# Hydroxycotinine

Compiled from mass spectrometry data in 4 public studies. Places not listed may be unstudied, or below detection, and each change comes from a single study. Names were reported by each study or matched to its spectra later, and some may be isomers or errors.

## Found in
  amniotic fluid (Homo sapiens)  1 study
  blood plasma (Homo sapiens)  1 study
  urine (Homo sapiens)  1 study
  blood serum (Homo sapiens)  1 study